Eukaryotic translation initiation factor 3 subunit D (moe1), Schizosaccharomyces pombe

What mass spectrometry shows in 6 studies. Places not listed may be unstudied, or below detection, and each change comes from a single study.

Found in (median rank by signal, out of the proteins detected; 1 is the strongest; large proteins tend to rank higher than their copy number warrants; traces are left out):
- cultured cells [#310 of 1800 (4 studies, 150 to 380)]

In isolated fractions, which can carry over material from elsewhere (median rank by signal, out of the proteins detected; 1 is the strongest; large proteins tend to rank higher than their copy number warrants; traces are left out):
- cultured cells, culture medium [#180 of 2800 (1 study)]

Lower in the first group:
- Schizosaccharomyces pombe whole-cell lysates; phosphate-free medium for 8 h vs before starvation: 1.6×
- Schizosaccharomyces pombe whole-cell lysates; phosphate-free medium for 12 h vs before starvation: 1.8×
- Schizosaccharomyces pombe whole-cell lysates; phosphate-free medium for 24 h vs before starvation: 2×
- culture medium of Schizosaccharomyces pombe cells grown in defined synthetic medium for 12 h; phosphate starvation for 12 h vs phosphate-replete medium: 1.6× (n=3)